## RAD23A (UV excision repair protein RAD23 homolog A), Homo sapiens (entries 1 to 265 of 797)

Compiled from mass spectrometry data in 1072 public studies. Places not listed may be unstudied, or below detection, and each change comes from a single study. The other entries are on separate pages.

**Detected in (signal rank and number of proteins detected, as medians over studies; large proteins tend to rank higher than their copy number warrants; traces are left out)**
SEM cells; rank 300 of 8100 (1 study)
lymphoma cell lines; rank 320 of 9100 (1 study)
KCNR cells; rank 320 of 8700 (1 study)
red blood cells; rank 82 of 490 (9 studies, middle half 72 to 120)
MAST109 cells; rank 350 of 8700 (1 study)
reticulocytes; rank 140 of 1200 (1 study)
Mast97 cells; rank 400 of 8700 (1 study)
CaOV3 cells; rank 380 of 5000 (1 study)
cultured adipocytes; rank 450 of 6000 (1 study)
bone marrow reticulocytes; rank 270 of 1700 (1 study)
head and neck squamous cell carcinoma tumor; rank 630 of 9200 (1 study)
OVSAHO cells; rank 480 of 5000 (1 study)
neural retina; rank 220 of 810 (1 study)
skull; rank 600 of 5100 (1 study)
WM239A cells; rank 780 of 7200 (1 study)
patient-derived glioblastoma cells; rank 620 of 4100 (1 study)
Huh-7 Lunet cells; rank 520 of 2700 (1 study)
blood; rank 310 of 950 (3 studies, 170 to 1200)
Merkel cell carcinoma xenograft tumor (Homo sapiens with Mus musculus); rank 1000 of 11000 (1 study)
ES-2 cells; rank 700 of 4800 (1 study)
leukemic stem/progenitor cells; rank 900 of 7800 (1 study)
mobilized peripheral blood CD34+ cells; rank 960 of 8300 (1 study)
A2780 cells; rank 830 of 6100 (4 studies, 710 to 1900)
prostate cancer organoids; rank 910 of 7100 (1 study)
BT-474 cells; rank 860 of 6100 (3 studies, 720 to 2600)
lymph node perfusate; rank 440 of 1500 (1 study)
Jurkat cells; rank 890 of 5900 (18 studies, middle half 780 to 1500)
LPS141 cells; rank 1000 of 8200 (1 study)
PSN1 cells; rank 1100 of 8900 (1 study)
vertebra; rank 910 of 5700 (1 study)
cerebral thrombus; rank 280 of 530 (1 study)
subcutaneous adipose tissue; rank 670 of 3100 (4 studies, 450 to 1300)
KURAMOCHI cells; rank 870 of 5100 (1 study)
iPSC-derived astrocytes (Homo sapiens with JC polyomavirus); rank 1100 of 7600 (1 study)
NB1 cells; rank 1100 of 8300 (2 studies, 770 to 1500)
OPM-2 cells; rank 1200 of 8100 (1 study)
NLF cells; rank 770 of 3600 (1 study)
MD55A3 cells; rank 1100 of 7700 (1 study)
IGROV1 cells; rank 940 of 5200 (1 study)
143B cells; rank 880 of 4500 (1 study)
SNU-475 cells; rank 420 of 1000 (1 study)
BJ-5ta cells; rank 1100 of 6400 (1 study)
LP-1 cells; rank 1200 of 8100 (1 study)
SK-MEL-2 cells; rank 1200 of 8000 (1 study)
MM.1S cells; rank 1000 of 5600 (8 studies, middle half 930 to 1700)
TT cells; rank 1200 of 8100 (1 study)
cerebellar cortex; rank 530 of 1500 (1 study)
SK-MEL-147 cells; rank 1200 of 8000 (1 study)
DU145 cells; rank 1100 of 6200 (2 studies, 770 to 1400)
NIH:OVCAR-3 cells; rank 980 of 4900 (1 study)
AC16 cells; rank 1100 of 6500 (2 studies, 740 to 1500)
HCT-15 cells; rank 1100 of 5900 (2 studies, 390 to 1800)
SK-BR-3 cells; rank 1100 of 5600 (3 studies, 480 to 2700)
QBI-293 cells; rank 1200 of 7000 (1 study)
skeletal muscle; rank 680 of 2100 (16 studies, middle half 550 to 810)
NT2 cells; rank 1100 of 6100 (2 studies, 830 to 1500)
endothelial colony forming cells; rank 1300 of 8300 (1 study)
NBL-S cells; rank 920 of 3900 (1 study)
urinary bladder; rank 1000 of 4600 (1 study)
intestinal epithelial cell monolayers; rank 1100 of 5500 (1 study)
SH-SY5Y cells; rank 1300 of 7500 (13 studies, middle half 750 to 2100)
KMS-34 cells; rank 1000 of 4700 (1 study)
1321N1 cells; rank 1600 of 11000 (1 study)
articular chondrocytes; rank 1300 of 7200 (1 study)
muscle-tendon tissue; rank 840 of 3000 (1 study)
EBC-1 cells; rank 1100 of 5000 (2 studies, 820 to 1300)
PC-3 cells; rank 1200 of 6400 (7 studies, 800 to 2000)
PNT1A cells; rank 1100 of 5300 (1 study)
AMO-1 cells; rank 980 of 3900 (2 studies, 770 to 1200)
HCC1937 cells; rank 1000 of 4100 (1 study)
NCI-H1975 cells; rank 1200 of 5500 (2 studies, 870 to 1500)
BLM cells; rank 1400 of 7700 (1 study)
HEK293 Flp-In cells; rank 1500 of 8400 (1 study)
K562 cells; rank 1200 of 6000 (20 studies, middle half 860 to 1900)
aortic endothelial cells; rank 1500 of 8600 (1 study)
soleus muscle; rank 1100 of 4700 (2 studies, 510 to 1700)
liver endothelial cells; rank 1500 of 8400 (1 study)
SK-MEL-239 cells; rank 1100 of 4700 (1 study)
brain endothelial cells; rank 1500 of 8500 (1 study)
thrombus; rank 680 of 1800 (2 studies, 570 to 780)
neuroblastoma cells; rank 840 of 2700 (2 studies, 580 to 1100)
glomeruli; rank 1000 of 3800 (2 studies, 830 to 1200)
H1975 cells; rank 890 of 3000 (1 study)
anus; rank 820 of 2600 (1 study)
colorectal adenoma; rank 1200 of 5200 (2 studies, 1000 to 1400)
skeletal muscle fibers; rank 790 of 2300 (4 studies, 330 to 1600)
colon submucosa/wall; rank 910 of 3000 (1 study)
melanoma tumor; rank 870 of 2700 (1 study)
interventricular septum; rank 1200 of 5400 (1 study)
brain; rank 1100 of 4700 (5 studies, 580 to 3200)
LX-2 cells; rank 1400 of 7300 (2 studies, 1400 to 1500)
glioblastoma cells; rank 1300 of 6400 (5 studies, 760 to 1500)
DAOY cells; rank 1300 of 5900 (2 studies, 1100 to 1500)
MV4-11 cells; rank 1300 of 6300 (6 studies, 650 to 2400)
COR-L24 cells; rank 1600 of 8500 (1 study)
HFFF2 cells; rank 1400 of 6700 (1 study)
HMy2.C1R cells; rank 1500 of 7700 (1 study)
right ventricle myocardium; rank 870 of 2600 (1 study)
choroid plexus organoids; rank 1300 of 6300 (1 study)
THP-1 cells (Homo sapiens with Semliki Forest virus); rank 1200 of 4900 (1 study)
right atrium; rank 1200 of 5200 (2 studies, 1000 to 1500)
synovial membrane; rank 1400 of 7000 (1 study)
H460 cells; rank 1200 of 4800 (2 studies, 850 to 1500)
Calu-3 cells (Homo sapiens with Severe acute respiratory syndrome coronavirus 2); rank 1500 of 7400 (3 studies, 1400 to 3300)
JHOC-5 cells; rank 1400 of 6900 (2 studies, 1000 to 1800)
lung endothelial cells; rank 1600 of 8500 (1 study)
LUHMES cells; rank 1200 of 4700 (2 studies, 920 to 1500)
differentiated neurons; rank 980 of 3200 (1 study)
22Rv1 cells; rank 1300 of 5600 (6 studies, 980 to 3200)
mammary epithelial and breast cancer cell lines; rank 1100 of 4300 (1 study)
aortic smooth muscle cells; rank 1300 of 5300 (1 study)
Tig120 fibroblasts; rank 1000 of 3500 (1 study)
kidney endothelial cells; rank 1600 of 8500 (1 study)
umbilical vein endothelial cells; rank 1300 of 5400 (5 studies, 670 to 2800)
THP-1 macrophages; rank 1200 of 4800 (8 studies, middle half 1100 to 1500)
mesangial cells; rank 1500 of 6800 (1 study)
synovial fibroblasts; rank 1100 of 4100 (2 studies, 460 to 1800)
HGEK-16 gingival keratinocytes (Homo sapiens with Aggregatibacter actinomycetemcomitans); rank 1000 of 3300 (1 study)
skin tumor; rank 1400 of 6500 (1 study)
RPMI-8226 cells; rank 1400 of 6200 (2 studies, 870 to 1900)
skin mast cells; rank 960 of 2900 (1 study)
colon cancer cells; rank 1400 of 6100 (1 study)
blood outgrowth endothelial cells; rank 1600 of 8300 (1 study)
cardiac endothelial cells; rank 1600 of 8400 (1 study)
prostate cancer cells; rank 1500 of 7100 (3 studies, 500 to 4600)
left atrium; rank 1300 of 5300 (1 study)
adipose tissue mast cells; rank 990 of 3000 (1 study)
BE(2)-C cells; rank 1600 of 7400 (1 study)
HL-60 cells; rank 1300 of 5400 (3 studies, 1000 to 2900)
epidermis; rank 940 of 2600 (1 study)
bone marrow mesenchymal stem cells; rank 1200 of 4000 (1 study)
hTERT RPE-1 cells; rank 1600 of 7100 (3 studies, 1400 to 3900)
pelvis; rank 1400 of 5400 (1 study)
cerebral cortex; rank 1400 of 5600 (3 studies, 1300 to 1500)
tumor interstitial fluid; rank 880 of 2200 (1 study)
exocrine pancreas; rank 1400 of 5800 (2 studies, 1200 to 1600)
glomerulus; rank 1000 of 2900 (2 studies, 960 to 1000)
jejunal enterocytes; rank 1500 of 6200 (1 study)
MDA-MB-436 cells; rank 760 of 1600 (1 study)
enteroids; rank 1500 of 6300 (1 study)
colon goblet cells; rank 1500 of 6800 (1 study)
HUVEC; rank 1500 of 6500 (5 studies, 970 to 2400)
SW620 cells; rank 1500 of 6500 (5 studies, 1200 to 4000)
WaGa cells (Homo sapiens with Merkel cell polyomavirus); rank 1200 of 4200 (1 study)
motor cortex; rank 1100 of 3000 (1 study)
HEK293 cells; rank 1500 of 6100 (39 studies, middle half 980 to 1900)
pericytes (Homo sapiens with Human immunodeficiency virus 1 with Severe acute respiratory syndrome coronavirus 2); rank 1500 of 6500 (1 study)
LS180 cells; rank 2000 of 11000 (1 study)
CD4+ T cells; rank 1400 of 5200 (4 studies, 1000 to 3000)
chronic lymphocytic leukemia cells; rank 1200 of 3800 (3 studies, 790 to 1800)
occipital cortex; rank 1200 of 3800 (1 study)
pericytes (Homo sapiens with Severe acute respiratory syndrome coronavirus 2); rank 1600 of 6500 (1 study)
medulloblastoma tumor; rank 1800 of 8300 (1 study)
medulloblastoma; rank 1700 of 7700 (2 studies)
B cells; rank 1300 of 4400 (2 studies, 880 to 1700)
glioblastoma primary cells; rank 1100 of 3200 (1 study)
foreskin fibroblasts; rank 1700 of 7200 (1 study)
NCI-H2030 cells; rank 1600 of 6500 (2 studies, 1200 to 2000)
SKOV3-IP1 cells; rank 1600 of 6300 (1 study)
HCA2 fibroblasts; rank 880 of 2000 (1 study)
naive T cells; rank 1500 of 5400 (1 study)
MCF7-TR cells; rank 710 of 1300 (1 study)
pancreatic β-like cell spheroids; rank 970 of 2400 (1 study)
U-87 MG cells; rank 1800 of 7900 (2 studies, 1700 to 1800)
MCF10A cells; rank 1500 of 5600 (9 studies, middle half 1200 to 1600)
H1299 cells; rank 1700 of 7300 (3 studies, 700 to 2900)
HEL cells; rank 1500 of 5500 (1 study)
T24 cells; rank 1500 of 5700 (3 studies, 920 to 2600)
dorsolateral prefrontal cortex; rank 1100 of 2800 (1 study)
blood serum; rank 730 of 1300 (1 study)
pancreatic stellate cells; rank 1100 of 2800 (2 studies, 860 to 1300)
naive B cells; rank 1200 of 3300 (2 studies, 1000 to 1300)
colon organoids; rank 1400 of 4800 (2 studies, 1000 to 1800)
LM3 cells; rank 1500 of 5300 (1 study)
iPSC-derived microglia; rank 1400 of 4800 (4 studies, 1200 to 2200)
Ramos cells; rank 1500 of 5500 (4 studies, 950 to 2600)
HGEK-16 gingival keratinocytes (Homo sapiens with Aggregatibacter aphrophilus with Aggregatibacter actinomycetemcomitans); rank 1200 of 3300 (1 study)
dermal interstitial fluid; rank 730 of 1300 (1 study)
pancreatic cancer cell lines; rank 1200 of 3500 (1 study)
neuroepithelial stem cells; rank 1200 of 3200 (1 study)
liver sinusoidal endothelial cells; rank 1700 of 6800 (1 study)
SUM159PT cells; rank 1500 of 5600 (4 studies, 920 to 3000)
appendix; rank 930 of 2000 (1 study)
CD34+ hematopoietic stem/progenitor cells; rank 1700 of 7000 (1 study)
MOLM-13 cells; rank 1600 of 5800 (3 studies, 840 to 2500)
monocyte-derived macrophages; rank 1600 of 5700 (6 studies, 1400 to 2200)
high-grade glioma; rank 1400 of 4600 (1 study)
SK-MEL-28 cells; rank 2200 of 11000 (1 study)
valve interstitial cells; rank 1800 of 7600 (1 study)
A375 cells; rank 1600 of 5800 (15 studies, middle half 1000 to 2000)
bronchoalveolar lavage fluid; rank 920 of 1900 (2 studies, 660 to 1200)
heart left ventricle; rank 1600 of 5500 (3 studies, 1000 to 1600)
THP-1 cells; rank 1600 of 5500 (14 studies, middle half 1200 to 1900)
myotubes; rank 1500 of 4800 (1 study)
SeAx cells; rank 1200 of 3500 (1 study)
umbilical cord blood; rank 1000 of 2200 (1 study)
myocardium; rank 1100 of 2800 (1 study)
RD cells; rank 1900 of 7700 (2 studies, 520 to 3200)
premotor cortex; rank 1300 of 3700 (1 study)
KM12SM cells; rank 1700 of 6700 (1 study)
lung tumor; rank 1600 of 5700 (4 studies, 1000 to 1800)
mammary xenograft tumor (Homo sapiens with Mus musculus); rank 1900 of 8100 (1 study)
kidney; rank 1400 of 4500 (3 studies, 1200 to 1600)
BxPC-3 cells; rank 1200 of 3400 (2 studies)
HGEK-16 gingival keratinocytes (Homo sapiens with Aggregatibacter aphrophilus); rank 1200 of 3300 (1 study)
Ewing sarcoma cells; rank 1800 of 7300 (1 study)
SUP-T1 cells; rank 1100 of 2700 (2 studies, 980 to 1300)
nasal epithelium ALI culture; rank 1400 of 4300 (1 study)
LGG275 astrocytoma cells; rank 1600 of 5300 (1 study)
SK-N-BE(2) cells; rank 1800 of 6600 (2 studies, 1700 to 1800)
melanoma; rank 1900 of 7300 (3 studies, 690 to 4500)
parietal cortex; rank 1300 of 3700 (1 study)
JeKo-1 cells; rank 1600 of 5500 (1 study)
OKF6/TERT1 cells; rank 1400 of 4100 (1 study)
patient-derived tumoroids; rank 1800 of 6600 (1 study)
neurons; rank 1700 of 5800 (1 study)
nasal epithelium ALI culture (Homo sapiens with Severe acute respiratory syndrome coronavirus 2); rank 1400 of 4300 (1 study)
SW480 cells; rank 1900 of 7400 (6 studies, 580 to 3800)
tear fluid; rank 1200 of 3100 (4 studies, 770 to 1800)
femoral artery; rank 1300 of 3600 (1 study)
VCaP cells; rank 1800 of 6300 (2 studies, 1200 to 2300)
cultured cancer cells; rank 2000 of 8300 (1 study)
tonsil; rank 1600 of 5000 (1 study)
HGEK-16 gingival keratinocytes; rank 1200 of 3100 (1 study)
MCF-7 cells; rank 1500 of 4600 (28 studies, middle half 1000 to 2200)
HMEC-1 cells; rank 1300 of 3300 (1 study)
pancreatic islets; rank 1600 of 5200 (2 studies, 1500 to 1700)
OVCAR-8 cells; rank 1800 of 6300 (2 studies, 980 to 2600)
thymus; rank 1200 of 3100 (1 study)
left ventricle myocardium; rank 1200 of 2700 (1 study)
KGN cells; rank 1500 of 4200 (2 studies, 1200 to 1800)
double-positive cells; rank 1700 of 5800 (1 study)
iPSC-derived macrophages; rank 1500 of 4500 (4 studies, 630 to 3100)
SCC-25 cells; rank 1300 of 3300 (1 study)
memory T cells; rank 1700 of 5500 (1 study)
peripheral blood mononuclear cells; rank 1700 of 5900 (5 studies, 1100 to 3700)
breast; rank 1500 of 4200 (4 studies, 700 to 3000)
ovarian tumor; rank 1900 of 7300 (3 studies, 450 to 3100)
Flp-In 293 cells; rank 2000 of 7700 (1 study)
CD8+ T cells; rank 1200 of 2600 (3 studies, 1100 to 1600)
stratum corneum; rank 1400 of 3500 (1 study)
olfactory bulb; rank 1200 of 2700 (1 study)
liver metastasis; rank 1900 of 7000 (1 study)
iPSC-derived dopaminergic neurons; rank 2200 of 8800 (1 study)
dental pulp stem cells; rank 1500 of 4400 (1 study)
placenta; rank 1100 of 2100 (2 studies, 1000 to 1100)
T-REx-293 cells; rank 2000 of 7100 (2 studies, 1500 to 2500)
bone marrow mesenchymal progenitor cells; rank 1400 of 3500 (1 study)
UM-UC-3 cells; rank 1500 of 4100 (2 studies, 1500 to 1600)
SK-N-BE(2) cells (Homo sapiens with Human alphaherpesvirus 3); rank 1800 of 5600 (1 study)
microglia; rank 2000 of 7200 (1 study)
skeletal muscle myotubes; rank 1400 of 3600 (1 study)
mature monocyte-derived dendritic cells; rank 1500 of 3800 (1 study)
BT40 cells; rank 1600 of 4600 (1 study)
EGI-1 cells; rank 1800 of 5800 (1 study)
HBEC3-KT cells; rank 1600 of 4600 (1 study)
dermal fibroblasts; rank 1700 of 5300 (8 studies, middle half 1600 to 2300)
HPB-ALL cells; rank 1400 of 3200 (1 study)
bone marrow mesenchymal stromal cells; rank 1700 of 4800 (2 studies, 1400 to 1900)
visceral adipose tissue; rank 1000 of 1900 (2 studies, 580 to 1500)
A431/CCKBR cells; rank 1400 of 3500 (1 study)
sonicate fluid; rank 1000 of 1900 (2 studies, 380 to 1700)
EA.hy926 cells; rank 2100 of 7900 (2 studies, 1200 to 3000)
monocyte-derived mature dendritic cells (Homo sapiens with Human alphaherpesvirus 1); rank 1500 of 3900 (1 study)
cartilage chondrocytes; rank 1300 of 3100 (1 study)